**Rattus norvegicus Cttnbp2nl CTTNBP2 N-terminal like**

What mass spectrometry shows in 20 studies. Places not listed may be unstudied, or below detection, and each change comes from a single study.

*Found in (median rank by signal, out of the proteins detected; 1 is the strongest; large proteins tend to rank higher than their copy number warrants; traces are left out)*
• primitive heart tube — no. 1900 of 7100 (1 study)
• heart primordium — no. 2100 of 7200 (1 study)
• PC12 cells — no. 1600 of 3900 (1 study)
• cardiomyocytes — no. 1800 of 4000 (3 studies, 1500 to 1900)
• cardiac fibroblasts — no. 1700 of 2800 (1 study)
• glomerulus — no. 2600 of 6200 (1 study)
• cortical neurons — no. 2600 of 4700 (1 study)
• NR8383 cells — no. 3100 of 6000 (1 study)
• neurointermediate lobe of pituitary — no. 3500 of 7400 (2 studies, 2200 to 4800)
• spinal cord — no. 3600 of 7100 (1 study)
• INS-1E cells — no. 4500 of 10000 (1 study)
• heart — no. 3900 of 6500 (2 studies, 3300 to 4500)
• kidney — no. 4400 of 7600 (2 studies, 3900 to 4900)
• bone marrow mesenchymal stromal cells — no. 4500 of 7300 (1 study)
• cultured neuronal cells — no. 4400 of 6300 (1 study)

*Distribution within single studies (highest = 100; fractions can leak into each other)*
• fractions of INS-1E cells: cytoplasm 100, whole 33, nucleus 8, membranes 7

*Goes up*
• Tbx18 transduction vs GFP transduction [neonatal rat ventricular myocytes in culture]: 1.4x (n=5)

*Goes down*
• angiotumoroid (tumor cells plus microvascular fragments) vs tumor cell spheroid [angiotumoroids of primary rat breast tumor cells co-cultured with adipose-derived microvascular fragments in low-attachment culture vs spheroids of primary rat breast tumor cells grown in low-attachment culture]: 1.9x (n=4)

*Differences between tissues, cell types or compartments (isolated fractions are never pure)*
• cytoplasm vs total lysate [Rattus norvegicus INS-1E cells]: 2.2x higher (n=3)
• membrane fraction vs total lysate [Rattus norvegicus INS-1E cells]: 5.3x lower (n=3)
• nucleus vs total lysate [Rattus norvegicus INS-1E cells]: 4.6x lower (n=3)
• tubules vs glomeruli, after ex vivo perifusion [Rattus norvegicus]: 4.7x lower (n=3)

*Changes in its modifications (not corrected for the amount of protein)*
• S481 phosphorylation (D4A8X8): aripiprazole vs untreated [differentiated rat L6 myotubes]: 3.2x lower (n=4)
• S481 phosphorylation (D4A8X8): TPA vs untreated [differentiated rat L6 myotubes]: 1.9x higher (n=3)
• S484 phosphorylation (D4A8X8): aripiprazole vs untreated [differentiated rat L6 myotubes]: 4x lower (n=4)
• S484 phosphorylation (D4A8X8): hyperosmotic stress vs untreated [differentiated rat L6 myotubes]: 2.5x lower (n=3)
• S488 phosphorylation (D4A8X8): aripiprazole vs untreated [differentiated rat L6 myotubes]: 3x lower (n=4)
• S556 phosphorylation (D4A8X8): hyperosmotic stress vs untreated [differentiated rat L6 myotubes]: 1.6x higher (n=3)
• S559 phosphorylation (D4A8X8): hyperosmotic stress vs untreated [differentiated rat L6 myotubes]: 1.6x higher (n=3)